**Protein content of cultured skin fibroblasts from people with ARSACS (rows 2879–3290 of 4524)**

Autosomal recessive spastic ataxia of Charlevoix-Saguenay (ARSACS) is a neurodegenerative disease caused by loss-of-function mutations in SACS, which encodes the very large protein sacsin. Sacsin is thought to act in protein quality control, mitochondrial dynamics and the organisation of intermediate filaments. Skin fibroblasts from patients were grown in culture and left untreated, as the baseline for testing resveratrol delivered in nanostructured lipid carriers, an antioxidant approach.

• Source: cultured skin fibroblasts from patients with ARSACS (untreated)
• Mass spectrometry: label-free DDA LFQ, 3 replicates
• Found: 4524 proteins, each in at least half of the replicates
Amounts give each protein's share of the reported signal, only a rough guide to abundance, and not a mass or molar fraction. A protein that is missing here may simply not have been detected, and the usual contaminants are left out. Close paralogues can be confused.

Rank	Symbol	Protein name	Abundance (ppm)	Detected in
2879	AKR1C2	Aldo-keto reductase family 1 member C2	32	3/3
2880	VPS11	Vacuolar protein sorting-associated protein 11 homolog	32	3/3
2881	RABGGTA	Geranylgeranyl transferase type-2 subunit alpha	32	3/3
2882	COMMD1	COMM domain-containing protein 1	32	3/3
2883	NUP88	Nuclear pore complex protein Nup88	32	3/3
2884	NDUFB1	NADH dehydrogenase [ubiquinone] 1 beta subcomplex subunit 1	32	3/3
2885	GLA	Alpha-galactosidase A	32	3/3
2886	ARHGAP35	Rho GTPase-activating protein 35	32	3/3
2887	MPHOSPH10	U3 small nucleolar ribonucleoprotein protein MPP10	32	3/3
2888	CRELD1	Protein disulfide isomerase CRELD1	31	3/3
2889	MRPS22	Small ribosomal subunit protein mS22	31	3/3
2890	DBT	Lipoamide acyltransferase component of branched-chain alpha-keto acid dehydrogenase complex, mitochondrial	31	3/3
2891	ERGIC3	Endoplasmic reticulum-Golgi intermediate compartment protein 3	31	3/3
2892	UPF2	Regulator of nonsense transcripts 2	31	3/3
2893	SEPHS1	Selenide, water dikinase 1	31	3/3
2894	POLR2C	DNA-directed RNA polymerase II subunit RPB3	31	3/3
2895	RBM10	RNA-binding protein 10	31	3/3
2896	ANKLE2	Ankyrin repeat and LEM domain-containing protein 2	31	3/3
2897	CHPF	Chondroitin sulfate synthase 2	31	3/3
2898	CCDC90B	Coiled-coil domain containing 90B	31	3/3
2899	MRPL49	Large ribosomal subunit protein mL49	31	3/3
2900	ABCC1	Multidrug resistance-associated protein 1	31	3/3
2901	DECR2	Peroxisomal 2,4-dienoyl-CoA reductase [(3E)-enoyl-CoA-producing]	31	3/3
2902	ARFIP2	Arfaptin-2	31	3/3
2903	ANLN	Anillin	31	3/3
2904	MCM3	DNA replication licensing factor MCM3	31	3/3
2905	DHRS1	Dehydrogenase/reductase SDR family member 1	31	3/3
2906	MTMR9	Myotubularin-related protein 9	31	3/3
2907	CHMP6	Charged multivesicular body protein 6	31	3/3
2908	CLPB	Mitochondrial disaggregase	31	3/3
2909	NIF3L1	NIF3-like protein 1	31	3/3
2910	FDFT1	Squalene synthase	31	3/3
2911	SYNE1	Nesprin-1	31	3/3
2912	MIA2	Melanoma inhibitory activity protein 2	31	3/3
2913	DAPK3	Death-associated protein kinase 3	31	3/3
2914	VAV2	Guanine nucleotide exchange factor VAV2	31	3/3
2915	SMARCE1	SWI/SNF-related matrix-associated actin-dependent regulator of chromatin subfamily E member 1	31	3/3
2916	PCDHA12/PCDHA2/PCDHA10/…	Protocadherin alpha-12	31	3/3
2917	POGLUT1	Protein O-glucosyltransferase 1	31	3/3
2918	PEX11B	Peroxisomal membrane protein 11B	31	3/3
2919	EXOC2	Exocyst complex component 2	31	3/3
2920	SMAP1	Stromal membrane-associated protein 1	31	3/3
2921	TBCEL	Tubulin-specific chaperone cofactor E-like protein	31	3/3
2922	ALG9	Alpha-1,2-mannosyltransferase ALG9	31	3/3
2923	CYP51A1	Lanosterol 14-alpha demethylase	31	3/3
2924	LTN1	E3 ubiquitin-protein ligase listerin	31	3/3
2925	PCOLCE	Procollagen C-endopeptidase enhancer 1	31	3/3
2926	PSMG1	Proteasome assembly chaperone 1	31	3/3
2927	TBC1D20	TBC1 domain family member 20	31	3/3
2928	GFPT2	Glutamine--fructose-6-phosphate aminotransferase [isomerizing] 2	31	3/3
2929	MX2	Interferon-induced GTP-binding protein Mx2	31	3/3
2930	DOHH	Deoxyhypusine hydroxylase	31	3/3
2931	NAT1	Arylamine N-acetyltransferase 1	31	3/3
2932	AACS	Acetoacetyl-CoA synthetase	31	3/3
2933	GUSB	Beta-glucuronidase	31	3/3
2934	TMEM87A	Transmembrane protein 87A	30	3/3
2935	CTTNBP2NL	CTTNBP2 N-terminal-like protein	30	3/3
2936	CHCHD2/CHCHD2P9	Coiled-coil-helix-coiled-coil-helix domain-containing protein 2	30	3/3
2937	RRP8	Ribosomal RNA-processing protein 8	30	3/3
2938	SIRPA/SIRPB1	Tyrosine-protein phosphatase non-receptor type substrate 1	30	3/3
2939	KCMF1	E3 ubiquitin-protein ligase KCMF1	30	3/3
2940	SLC44A1	Choline transporter-like protein 1	30	3/3
2941	SMARCA4	SWI/SNF-related matrix-associated actin-dependent regulator of chromatin subfamily A member 4	30	3/3
2942	LIMD1	LIM domain-containing protein 1	30	3/3
2943	PSMB9	Proteasome subunit beta type-9	30	3/3
2944	VCPIP1	Deubiquitinating protein VCPIP1	30	3/3
2945	MFF	Mitochondrial fission factor	30	3/3
2946	TXN2	Thioredoxin, mitochondrial	30	3/3
2947	FMR1	Fragile X messenger ribonucleoprotein 1	30	3/3
2948	UBAP2	Ubiquitin-associated protein 2	30	3/3
2949	FDXR	NADPH:adrenodoxin oxidoreductase, mitochondrial	30	3/3
2950	NUDT16	U8 snoRNA-decapping enzyme	30	3/3
2951	PLA2G15	Lysosomal phospholipase A and acyltransferase	30	3/3
2952	PROCR	Endothelial protein C receptor	30	3/3
2953	ADD3	Gamma-adducin	30	3/3
2954	TPMT	Thiopurine S-methyltransferase	30	3/3
2955	RIN1	Ras and Rab interactor 1	30	3/3
2956	DNAJC9	DnaJ homolog subfamily C member 9	30	3/3
2957	HTRA2	Serine protease HTRA2, mitochondrial	30	3/3
2958	NDUFAF2	NADH dehydrogenase [ubiquinone] 1 alpha subcomplex assembly factor 2	30	3/3
2959	ALG1	Chitobiosyldiphosphodolichol beta-mannosyltransferase	30	3/3
2960	VPS36	Vacuolar protein-sorting-associated protein 36	30	3/3
2961	CERT1	Ceramide transfer protein	30	3/3
2962	PRTFDC1	Phosphoribosyltransferase domain-containing protein 1	30	3/3
2963	RIPOR1	Rho family-interacting cell polarization regulator 1	30	3/3
2964	FTSJ3	pre-rRNA 2'-O-ribose RNA methyltransferase FTSJ3	30	3/3
2965	NDUFA12	NADH dehydrogenase [ubiquinone] 1 alpha subcomplex subunit 12	30	3/3
2966	NUP85	Nuclear pore complex protein Nup85	30	3/3
2967	CSTF2T	Cleavage stimulation factor subunit 2 tau variant	30	3/3
2968	FAM114A2	Protein FAM114A2	30	3/3
2969	FUCA2	Plasma alpha-L-fucosidase	30	3/3
2970	COPG2	Coatomer subunit gamma-2	30	3/3
2971	PTDSS1	Phosphatidylserine synthase 1	30	3/3
2972	CNTNAP1	Contactin-associated protein 1	30	3/3
2973	SCRIB	Protein scribble homolog	30	3/3
2974	TBCC	Tubulin-specific chaperone C	30	3/3
2975	TMF1	TATA element modulatory factor	30	3/3
2976	GOSR2	Golgi SNAP receptor complex member 2	30	3/3
2977	MRPS23	Small ribosomal subunit protein mS23	30	3/3
2978	NTMT1	N-terminal Xaa-Pro-Lys N-methyltransferase 1	30	3/3
2979	MRPL46	Large ribosomal subunit protein mL46	30	3/3
2980	PREB	Guanine nucleotide-exchange factor SEC12	30	3/3
2981	ENPP4	Bis(5'-adenosyl)-triphosphatase ENPP4	30	3/3
2982	WBP11	WW domain-binding protein 11	30	3/3
2983	CASP3	Caspase-3	30	3/3
2984	ARMCX1	Armadillo repeat-containing X-linked protein 1	30	3/3
2985	RRP1	Ribosomal RNA processing protein 1 homolog A	29	3/3
2986	TRAPPC4	Trafficking protein particle complex subunit 4	29	3/3
2987	DDR2	Discoidin domain-containing receptor 2	29	3/3
2988	MFN2	Mitofusin-2	29	3/3
2989	LYAR	Cell growth-regulating nucleolar protein	29	3/3
2990	COG4	Conserved oligomeric Golgi complex subunit 4	29	3/3
2991	CKS1B	Cyclin-dependent kinases regulatory subunit 1	29	3/3
2992	TNS3	Tensin-3	29	3/3
2993	LARP4B	La-related protein 4B	29	3/3
2994	TMEM120A	Transmembrane protein 120A	29	3/3
2995	TOP2B	DNA topoisomerase 2-beta	29	3/3
2996	LIMCH1	LIM and calponin homology domains-containing protein 1	29	3/3
2997	DVL1/DVL1P1	Segment polarity protein dishevelled homolog DVL-1	29	3/3
2998	USP10	Ubiquitin carboxyl-terminal hydrolase 10	29	3/3
2999	RAB2B	Ras-related protein Rab-2B	29	3/3
3000	XRN1	5'-3' exoribonuclease 1	29	3/3
3001	NECAP1	Adaptin ear-binding coat-associated protein 1	29	3/3
3002	GOLPH3	Golgi phosphoprotein 3	29	3/3
3003	NUP160	Nuclear pore complex protein Nup160	29	3/3
3004	SLC35E1	Solute carrier family 35 member E1	29	3/3
3005	TRIR	Telomerase RNA component interacting RNase	29	3/3
3006	CEPT1	Choline/ethanolaminephosphotransferase 1	29	3/3
3007	GPX7	Glutathione peroxidase 7	29	3/3
3008	TNFAIP2	Tumor necrosis factor alpha-induced protein 2	29	3/3
3009	TSC22D2	TSC22 domain family protein 2	29	3/3
3010	LTBP2	Latent-transforming growth factor beta-binding protein 2	29	3/3
3011	SLC1A4	Neutral amino acid transporter A	29	2/3
3012	MRPL37	Large ribosomal subunit protein mL37	29	3/3
3013	ANKIB1	Ankyrin repeat and IBR domain-containing protein 1	29	3/3
3014	NFIC	Nuclear factor 1 C-type	29	3/3
3015	SEC14L2	SEC14-like protein 2	29	3/3
3016	PSMB10	Proteasome subunit beta type-10	29	3/3
3017	CTR9	RNA polymerase-associated protein CTR9 homolog	29	3/3
3018	TMEM59	Transmembrane protein 59	29	3/3
3019	OSGEP	tRNA N6-adenosine threonylcarbamoyltransferase	29	3/3
3020	RPF2	Ribosome production factor 2 homolog	29	3/3
3021	NEDD4	E3 ubiquitin-protein ligase NEDD4	29	3/3
3022	RNF114	E3 ubiquitin-protein ligase RNF114	29	3/3
3023	BACC1	BPTF-associated chromatin complex component 1	29	3/3
3024	ZC3H7A	Zinc finger CCCH domain-containing protein 7A	29	3/3
3025	SLC27A1	Long-chain fatty acid transport protein 1	29	3/3
3026	DDX20	Probable ATP-dependent RNA helicase DDX20	29	3/3
3027	DIMT1	Dimethyladenosine transferase	29	3/3
3028	NUP153	Nuclear pore complex protein Nup153	29	3/3
3029	CCDC86	Coiled-coil domain-containing protein 86	29	3/3
3030	IDUA	Alpha-L-iduronidase	29	3/3
3031	UBE2S	Ubiquitin-conjugating enzyme E2 S	29	3/3
3032	RABL3	Rab-like protein 3	29	3/3
3033	APP	Amyloid-beta precursor protein	29	3/3
3034	PLEKHA5	Pleckstrin homology domain-containing family A member 5	29	3/3
3035	CD82	CD82 antigen	29	3/3
3036	HABP4	Intracellular hyaluronan-binding protein 4	29	3/3
3037	SPRYD7	SPRY domain-containing protein 7	29	3/3
3038	ASAP2	Arf-GAP with SH3 domain, ANK repeat and PH domain-containing protein 2	29	3/3
3039	RBMS2	RNA-binding motif, single-stranded-interacting protein 2	29	3/3
3040	POLR2M	DNA-directed RNA polymerase II subunit GRINL1A, isoforms 4/5	29	3/3
3041	COMMD9	COMM domain-containing protein 9	29	3/3
3042	TUBGCP3	Gamma-tubulin complex component 3	29	3/3
3043	INPP1	Inositol polyphosphate 1-phosphatase	29	3/3
3044	ZC3H18	Zinc finger CCCH domain-containing protein 18	28	3/3
3045	COMMD5	COMM domain-containing protein 5	28	3/3
3046	CTSS	Cathepsin S	28	2/3
3047	CYGB	Cytoglobin	28	3/3
3048	ACOT13	Acyl-coenzyme A thioesterase 13	28	3/3
3049	PDCD11	Protein RRP5 homolog	28	3/3
3050	DVL2	Segment polarity protein dishevelled homolog DVL-2	28	3/3
3051	HMGCL	Hydroxymethylglutaryl-CoA lyase, mitochondrial	28	3/3
3052	IPO11	Importin-11	28	3/3
3053	NAV1	Neuron navigator 1	28	3/3
3054	BGN	Biglycan	28	3/3
3055	GOLGA7	Golgin subfamily A member 7	28	3/3
3056	TBC1D10B	TBC1 domain family member 10B	28	3/3
3057	PCYT2	Ethanolamine-phosphate cytidylyltransferase	28	3/3
3058	VPS33A	Vacuolar protein sorting-associated protein 33A	28	3/3
3059	EXOC8	Exocyst complex component 8	28	3/3
3060	FAM180A	Protein FAM180A	28	3/3
3061	KDM1A	Lysine-specific histone demethylase 1A	28	3/3
3062	C12orf57	Protein C10	28	3/3
3063	SRSF4	Serine/arginine-rich splicing factor 4	28	3/3
3064	MRPL50	Large ribosomal subunit protein mL50	28	3/3
3065	SELENOS	Selenoprotein S	28	3/3
3066	AKT2	RAC-beta serine/threonine-protein kinase	28	3/3
3067	NOP53	Ribosome biogenesis protein NOP53	28	3/3
3068	PPP1R9B	Neurabin-2	28	3/3
3069	RNF181	E3 ubiquitin-protein ligase RNF181	28	3/3
3070	FRYL	Protein furry homolog-like	28	3/3
3071	STARD3NL	STARD3 N-terminal-like protein	28	3/3
3072	CHMP7	Charged multivesicular body protein 7	28	3/3
3073	SAFB2	Scaffold attachment factor B2	28	3/3
3074	SNX4	Sorting nexin-4	28	3/3
3075	POP1	Ribonucleases P/MRP protein subunit POP1	28	3/3
3076	NOP10	H/ACA ribonucleoprotein complex subunit 3	28	3/3
3077	GET4	Golgi to ER traffic protein 4 homolog	28	3/3
3078	DNAJB6	DnaJ homolog subfamily B member 6	28	3/3
3079	EXOSC2	Exosome complex component RRP4	28	3/3
3080	NCAPG	Condensin complex subunit 3	28	3/3
3081	MRPL58	Large ribosomal subunit protein mL62	28	3/3
3082	PKN2	Serine/threonine-protein kinase N2	28	3/3
3083	PLGRKT	Plasminogen receptor (KT)	28	3/3
3084	POLDIP3	Polymerase delta-interacting protein 3	28	3/3
3085	CNOT2	CCR4-NOT transcription complex subunit 2	28	3/3
3086	DCTN5	Dynactin subunit 5	28	3/3
3087	SASH1	SAM and SH3 domain-containing protein 1	28	3/3
3088	MRPL15	Large ribosomal subunit protein uL15m	28	3/3
3089	NEMF	Ribosome quality control complex subunit NEMF	28	3/3
3090	RNF2	E3 ubiquitin-protein ligase RING2	28	3/3
3091	VAMP4	Vesicle-associated membrane protein 4	28	3/3
3092	CASP7	Caspase-7	28	3/3
3093	CORO7	Coronin-7	28	3/3
3094	PUM1	Pumilio homolog 1	28	3/3
3095	ITFG1	T-cell immunomodulatory protein	28	3/3
3096	TRIM56	E3 ubiquitin-protein ligase TRIM56	28	3/3
3097	DNAJC11	DnaJ homolog subfamily C member 11	27	3/3
3098	ATG7	Ubiquitin-like modifier-activating enzyme ATG7	27	3/3
3099	KDELR3	ER lumen protein-retaining receptor 3	27	3/3
3100	MKRN2	E3 ubiquitin-protein ligase makorin-2	27	3/3
3101	VPS37A	Vacuolar protein sorting-associated protein 37A	27	3/3
3102	AMFR	E3 ubiquitin-protein ligase AMFR	27	3/3
3103	PPIL4	Peptidyl-prolyl cis-trans isomerase-like 4	27	3/3
3104	WDR13	WD repeat-containing protein 13	27	3/3
3105	USP4	Ubiquitin carboxyl-terminal hydrolase 4	27	3/3
3106	FUT8	Alpha-(1,6)-fucosyltransferase	27	3/3
3107	PDE6D	Retinal rod rhodopsin-sensitive cGMP 3',5'-cyclic phosphodiesterase subunit delta	27	3/3
3108	DIP2B	Disco-interacting protein 2 homolog B	27	3/3
3109	PPL	Periplakin	27	3/3
3110	GID8	Glucose-induced degradation protein 8 homolog	27	2/3
3111	TSR1	Pre-rRNA-processing protein TSR1 homolog	27	3/3
3112	CSTF2	Cleavage stimulation factor subunit 2	27	3/3
3113	SAP30BP	SAP30-binding protein	27	3/3
3114	IWS1	Protein IWS1 homolog	27	3/3
3115	CDK2	Cyclin-dependent kinase 2	27	3/3
3116	ATG5	Autophagy protein 5	27	3/3
3117	MLST8	Target of rapamycin complex subunit LST8	27	3/3
3118	CCDC80	Coiled-coil domain-containing protein 80	27	3/3
3119	WIPF1	WAS/WASL-interacting protein family member 1	27	3/3
3120	PPAT	Amidophosphoribosyltransferase	27	3/3
3121	NF2	Merlin	27	3/3
3122	MALT1	Mucosa-associated lymphoid tissue lymphoma translocation protein 1	27	3/3
3123	NUBP2	Cytosolic Fe-S cluster assembly factor NUBP2	27	2/3
3124	FAM177A1	Protein FAM177A1	27	3/3
3125	NCDN	Neurochondrin	27	3/3
3126	PSME3IP1	PSME3-interacting protein	27	3/3
3127	VTI1B	Vesicle transport through interaction with t-SNAREs homolog 1B	27	3/3
3128	ABRAXAS2	BRISC complex subunit Abraxas 2	27	3/3
3129	VPS37B	Vacuolar protein sorting-associated protein 37B	27	3/3
3130	TCP11L1	T-complex protein 11-like protein 1	27	3/3
3131	RELCH	RAB11-binding protein RELCH	27	3/3
3132	STK39	STE20/SPS1-related proline-alanine-rich protein kinase	27	3/3
3133	EXOSC9	Exosome complex component RRP45	27	3/3
3134	WDR11	WD repeat-containing protein 11	27	3/3
3135	GNL3	Guanine nucleotide-binding protein-like 3	27	3/3
3136	IKBKB	Inhibitor of nuclear factor kappa-B kinase subunit beta	27	3/3
3137	NCS1	Neuronal calcium sensor 1	27	3/3
3138	ZZEF1	Zinc finger ZZ-type and EF-hand domain-containing protein 1	27	3/3
3139	NDUFAF3	NADH dehydrogenase [ubiquinone] 1 alpha subcomplex assembly factor 3	27	3/3
3140	MAPKAPK3	MAP kinase-activated protein kinase 3	27	3/3
3141	ITSN1	Intersectin-1	27	3/3
3142	NAA20	N-alpha-acetyltransferase 20	27	3/3
3143	COMMD7	COMM domain-containing protein 7	27	3/3
3144	FILIP1L	Filamin A-interacting protein 1-like	26	3/3
3145	SMPD1	Sphingomyelin phosphodiesterase	26	3/3
3146	SLC27A4	Long-chain fatty acid transport protein 4	26	3/3
3147	EDC3	Enhancer of mRNA-decapping protein 3	26	3/3
3148	YME1L1	ATP-dependent zinc metalloprotease YME1L1	26	3/3
3149	MRPS18B	Small ribosomal subunit protein mS40	26	2/3
3150	PCID2	PCI domain-containing protein 2	26	3/3
3151	NR3C1	Glucocorticoid receptor	26	3/3
3152	STBD1	Starch-binding domain-containing protein 1	26	3/3
3153	ACYP1	Acylphosphatase-1	26	3/3
3154	MRPS27	Small ribosomal subunit protein mS27	26	3/3
3155	PTK2	Focal adhesion kinase 1	26	3/3
3156	PSME4	Proteasome activator complex subunit 4	26	3/3
3157	RNMT	mRNA cap guanine-N(7) methyltransferase	26	3/3
3158	NBAS	NBAS subunit of NRZ tethering complex	26	3/3
3159	IPO8	Importin-8	26	3/3
3160	PEX13	Peroxisomal membrane protein PEX13	26	3/3
3161	ISLR	Immunoglobulin superfamily containing leucine-rich repeat protein	26	3/3
3162	LPCAT2	Lysophosphatidylcholine acyltransferase 2	26	3/3
3163	MORF4L1	Mortality factor 4-like protein 1	26	3/3
3164	MPI	Mannose-6-phosphate isomerase	26	3/3
3165	UCK2	Uridine-cytidine kinase 2	26	3/3
3166	PACSIN3	Protein kinase C and casein kinase substrate in neurons protein 3	26	3/3
3167	SMURF2	E3 ubiquitin-protein ligase SMURF2	26	3/3
3168	COPS7B	COP9 signalosome complex subunit 7b	26	3/3
3169	OGFOD3	2-oxoglutarate and iron-dependent oxygenase domain-containing protein 3	26	3/3
3170	SCYL2	SCY1-like protein 2	26	3/3
3171	PUS1	Pseudouridylate synthase 1 homolog	26	3/3
3172	NMRAL1	NmrA-like family domain-containing protein 1	26	3/3
3173	OXA1L	Mitochondrial inner membrane protein OXA1L	26	3/3
3174	ARHGAP29	Rho GTPase-activating protein 29	26	3/3
3175	TPBG	Trophoblast glycoprotein	26	3/3
3176	NDUFA7	NADH dehydrogenase [ubiquinone] 1 alpha subcomplex subunit 7	26	3/3
3177	OXR1	Oxidation resistance protein 1	26	3/3
3178	CNOT9	CCR4-NOT transcription complex subunit 9	26	3/3
3179	MAN2B2	Epididymis-specific alpha-mannosidase	26	3/3
3180	QNG1	Queuosine 5'-phosphate N-glycosylase/hydrolase	26	3/3
3181	RIPK2	Receptor-interacting serine/threonine-protein kinase 2	26	3/3
3182	ACAD9	Complex I assembly factor ACAD9, mitochondrial	26	3/3
3183	HDHD2	Haloacid dehalogenase-like hydrolase domain-containing protein 2	26	3/3
3184	SLC35B2	Adenosine 3'-phospho 5'-phosphosulfate transporter 1	26	3/3
3185	GPD1L	Glycerol-3-phosphate dehydrogenase 1-like protein	26	3/3
3186	ZNF622	Cytoplasmic 60S subunit biogenesis factor ZNF622	26	3/3
3187	NMNAT1	Nicotinamide/nicotinic acid mononucleotide adenylyltransferase 1	26	3/3
3188	LSM7	U6 snRNA-associated Sm-like protein LSm7	26	3/3
3189	GPAA1	GPI-anchor transamidase component GPAA1	26	3/3
3190	SLC30A7	Zinc transporter 7	26	3/3
3191	JCAD	Junctional cadherin 5-associated protein	26	3/3
3192	USP39	Ubiquitin carboxyl-terminal hydrolase 39	26	3/3
3193	ARHGAP12	Rho GTPase-activating protein 12	26	3/3
3194	BCKDK	Branched-chain alpha-ketoacid dehydrogenase kinase	26	3/3
3195	DCPS	m7GpppX diphosphatase	26	3/3
3196	MAP4K5	Mitogen-activated protein kinase kinase kinase kinase 5	26	3/3
3197	SLC25A4	ADP/ATP translocase 1	26	3/3
3198	MFSD10	Major facilitator superfamily domain-containing protein 10	26	3/3
3199	CHERP	Calcium homeostasis endoplasmic reticulum protein	26	3/3
3200	SREK1	Splicing regulatory glutamine/lysine-rich protein 1	26	3/3
3201	MYO10	Unconventional myosin-X	26	3/3
3202	NQO2	Ribosyldihydronicotinamide dehydrogenase [quinone]	26	2/3
3203	BAD	Bcl2-associated agonist of cell death	25	3/3
3204	PSG1/PSG3	Pregnancy-specific beta-1-glycoprotein 1	25	2/3
3205	KIF11	Kinesin-like protein KIF11	25	3/3
3206	PRKAB2	5'-AMP-activated protein kinase subunit beta-2	25	3/3
3207	LARP7	La-related protein 7	25	3/3
3208	WDR18	WD repeat-containing protein 18	25	3/3
3209	BABAM2	BRISC and BRCA1-A complex member 2	25	3/3
3210	GABARAPL2	Gamma-aminobutyric acid receptor-associated protein-like 2	25	3/3
3211	MRPS9	Small ribosomal subunit protein uS9m	25	3/3
3212	ELAC2	Zinc phosphodiesterase ELAC protein 2	25	3/3
3213	GLUL	Glutamine synthetase	25	3/3
3214	LAMTOR2	Ragulator complex protein LAMTOR2	25	3/3
3215	ATG4B	Cysteine protease ATG4B	25	3/3
3216	CST3	Cystatin-C	25	3/3
3217	SRR	Serine racemase	25	3/3
3218	PPT1	Palmitoyl-protein thioesterase 1	25	3/3
3219	ABHD16A	Phosphatidylserine lipase ABHD16A	25	3/3
3220	MYL6B	Myosin light chain 6B	25	3/3
3221	COL5A2	Collagen alpha-2(V) chain	25	3/3
3222	PAF1	RNA polymerase II-associated factor 1 homolog	25	3/3
3223	ZNF598	E3 ubiquitin-protein ligase ZNF598	25	3/3
3224	SSH1	Protein phosphatase Slingshot homolog 1	25	3/3
3225	C1GALT1C1	C1GALT1-specific chaperone 1	25	3/3
3226	CDKN1A	Cyclin-dependent kinase inhibitor 1	25	3/3
3227	RFC4	Replication factor C subunit 4	25	3/3
3228	IDH3G	Isocitrate dehydrogenase [NAD] subunit gamma, mitochondrial	25	3/3
3229	RETREG2	Reticulophagy regulator 2	25	3/3
3230	UBE2O	(E3-independent) E2 ubiquitin-conjugating enzyme	25	3/3
3231	LMAN2L	VIP36-like protein	25	3/3
3232	USE1	Vesicle transport protein USE1	25	3/3
3233	ERBIN	Erbin	25	3/3
3234	NDUFAF4	NADH dehydrogenase [ubiquinone] 1 alpha subcomplex assembly factor 4	25	3/3
3235	TRAPPC8	Trafficking protein particle complex subunit 8	25	3/3
3236	PLAU	Urokinase-type plasminogen activator	25	2/3
3237	HEATR1	HEAT repeat-containing protein 1	25	3/3
3238	PPM1B	Protein phosphatase 1B	25	3/3
3239	TRIM22	E3 ubiquitin-protein ligase TRIM22	25	3/3
3240	NAA30	N-alpha-acetyltransferase 30	25	2/3
3241	UBQLN4	Ubiquilin-4	25	3/3
3242	BAG5	BAG family molecular chaperone regulator 5	25	3/3
3243	PAXX	Protein PAXX	25	3/3
3244	PRPF3	U4/U6 small nuclear ribonucleoprotein Prp3	25	3/3
3245	TBC1D9B	TBC1 domain family member 9B	25	3/3
3246	MT-ND4	NADH-ubiquinone oxidoreductase chain 4	25	3/3
3247	RABIF	Guanine nucleotide exchange factor MSS4	24	3/3
3248	CCDC88A	Girdin	24	3/3
3249	SH3D19	SH3 domain-containing protein 19	24	3/3
3250	NUMBL	Numb-like protein	24	3/3
3251	SPC25	Kinetochore protein Spc25	24	3/3
3252	SNX7	Sorting nexin-7	24	2/3
3253	YLPM1	YLP motif-containing protein 1	24	3/3
3254	AARS2	Alanine--tRNA ligase, mitochondrial	24	3/3
3255	DIAPH2	Protein diaphanous homolog 2	24	3/3
3256	CYTH3/CYTH2/CYTH1	Cytohesin-3	24	3/3
3257	WFS1	Wolframin	24	3/3
3258	MT-ND5	NADH-ubiquinone oxidoreductase chain 5	24	3/3
3259	NCBP2	Nuclear cap-binding protein subunit 2	24	2/3
3260	CMAS	N-acylneuraminate cytidylyltransferase	24	3/3
3261	RBM12B	RNA-binding protein 12B	24	3/3
3262	ATG16L1	Autophagy-related protein 16-1	24	3/3
3263	NPM3	Nucleoplasmin-3	24	2/3
3264	GATAD2A	Transcriptional repressor p66-alpha	24	3/3
3265	SPG21	Maspardin	24	3/3
3266	STX8	Syntaxin-8	24	3/3
3267	RUSF1	RUS family member 1	24	3/3
3268	CPT2	Carnitine O-palmitoyltransferase 2, mitochondrial	24	3/3
3269	LAMB2	Laminin subunit beta-2	24	3/3
3270	GNE	Bifunctional UDP-N-acetylglucosamine 2-epimerase/N-acetylmannosamine kinase	24	3/3
3271	LAS1L	Ribosomal biogenesis protein LAS1L	24	3/3
3272	NFASC	Neurofascin	24	3/3
3273	MRPS6	Small ribosomal subunit protein bS6m	24	3/3
3274	GALE	UDP-glucose 4-epimerase	24	3/3
3275	FOXK1	Forkhead box protein K1	24	3/3
3276	PPP1R12C	Protein phosphatase 1 regulatory subunit 12C	24	3/3
3277	INTS3	Integrator complex subunit 3	24	3/3
3278	MRPS24	Small ribosomal subunit protein uS3m	24	3/3
3279	MTOR	Serine/threonine-protein kinase mTOR	24	3/3
3280	GOLGA1	Golgin subfamily A member 1	24	3/3
3281	ARHGEF12	Rho guanine nucleotide exchange factor 12	24	3/3
3282	CLPX	ATP-dependent clpX-like chaperone, mitochondrial	24	3/3
3283	NDUFA6	NADH dehydrogenase [ubiquinone] 1 alpha subcomplex subunit 6	24	3/3
3284	QSOX2	Sulfhydryl oxidase 2	24	3/3
3285	TRPM4	Transient receptor potential cation channel subfamily M member 4	24	3/3
3286	TRAPPC5	Trafficking protein particle complex subunit 5	24	3/3
3287	CPSF1	Cleavage and polyadenylation specificity factor subunit 1	24	3/3
3288	SCFD2	Sec1 family domain-containing protein 2	24	3/3
3289	CARS2	Probable cysteine--tRNA ligase, mitochondrial	24	3/3
3290	TEX264	Testis-expressed protein 264	24	3/3